Sus scrofa CNOT7 CCR4-NOT transcription complex subunit 7

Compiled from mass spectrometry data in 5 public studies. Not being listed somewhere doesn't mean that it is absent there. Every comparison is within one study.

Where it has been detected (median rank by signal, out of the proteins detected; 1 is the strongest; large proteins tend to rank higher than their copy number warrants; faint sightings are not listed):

endometrium  rank 2100 of 5100 (1 study)
pancreatic ductal organoids  rank 2900 of 8300 (1 study)
lung  rank 3300 of 6100 (1 study)
longissimus dorsi muscle  rank 3500 of 5100 (1 study)
pancreas  rank 4500 of 6900 (1 study)